Bos taurus TPI1 Triosephosphate isomerase

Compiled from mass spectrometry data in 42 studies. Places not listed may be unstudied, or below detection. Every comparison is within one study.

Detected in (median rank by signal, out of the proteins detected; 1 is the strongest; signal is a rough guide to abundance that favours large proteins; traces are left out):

- rumen wall [#5 of 560 (1 study)]
- anterior pituitary [#33 of 3800 (1 study)]
- submandibular gland [#30 of 3100 (1 study)]
- granulosa cells [#47 of 4100 (1 study)]
- longissimus thoracis muscle [#19 of 600 (1 study)]
- cumulus cells [#36 of 2100 (1 study)]
- testis [#56 of 4400 (1 study)]
- arcuate nucleus [#56 of 4300 (1 study)]
- liver [#25 of 720 (1 study)]
- vitreous humor [#32 of 1200 (1 study)]
- sperm [#40 of 1700 (3 studies, 36 to 49)]
- skeletal muscle [#24 of 580 (2 studies, 20 to 29)]
- cerebral cortex [#39 of 1200 (1 study)]
- endometrial epithelial cells [#63 of 1700 (1 study)]
- MDBK cells [#87 of 3100 (1 study)]
- MDBK cells (Bos taurus with Caprine alphaherpesvirus 1) [#93 of 3100 (1 study)]
- corpus luteum [#73 of 1700 (1 study)]
- kidney [#130 of 5200 (1 study)]
- foodcrust [#29 of 230 (1 study)]
- long bone [#22 of 90 (1 study)]
- myoblasts [#170 of 4800 (1 study)]
- milk somatic cells [#120 of 1500 (1 study)]
- rumen epithelium [#240 of 3000 (1 study)]
- oocytes [#130 of 700 (2 studies, 24 to 240)]
- milk (Bos mutus with Bos taurus) [#140 of 410 (1 study)]
- milk [#160 of 410 (1 study)]
- blood serum [#180 of 400 (1 study)]
- 4-6 cell embryo [#570 of 1600 (1 study)]
- embryo [#640 of 1700 (1 study)]
- 8-12 cell embryo [#700 of 1600 (1 study)]
- blastocyst [#920 of 2200 (2 studies, 540 to 1300)]

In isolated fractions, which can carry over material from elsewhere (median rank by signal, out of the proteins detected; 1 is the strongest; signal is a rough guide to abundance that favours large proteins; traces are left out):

- lens cortex, soluble fraction [#27 of 710 (1 study)]
- rod outer segments, membranes [#83 of 2900 (1 study)]
- BL20 cells, extracellular vesicles (Bos taurus with Theileria annulata) [#59 of 810 (1 study)]
- articular cartilage, culture medium [#51 of 470 (1 study)]
- bone, guanidine HCl extract [#64 of 620 (1 study)]
- lens cortex, insoluble fraction [#95 of 1200 (1 study)]
- bone, hydroxylamine extract [#55 of 410 (1 study)]
- retinal rod outer segment discs, soluble fraction [#41 of 140 (1 study)]
- wastewater, soluble fraction (Homo sapiens with Sus scrofa with Gallus gallus with Bos taurus with Rattus norvegicus with Mus musculus) [#87 of 620 (1 study)]
- uterine fluid, extracellular vesicles [#250 of 1600 (2 studies, 170 to 330)]
- fetal bovine serum, small extracellular vesicles [#200 of 800 (1 study)]
- heart, mitochondria [#440 of 3500 (1 study)]
- seminal plasma, extracellular vesicles [#380 of 1800 (1 study)]

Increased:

- small extracellular vesicles isolated by ultracentrifugation from foetal bovine serum; heat inactivation after EV depletion vs no heat inactivation: 2.6× (n=3)

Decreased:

- culture medium of knee articular cartilage explants from 1-2-week-old calves; mechanical injury vs uninjured: 1.8× (n=3)

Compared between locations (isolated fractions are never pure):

- insoluble fraction of lens cortex fiber cells from bovine lenses; outer cortex region 2 vs inner cortex: 3.2× lower (n=4)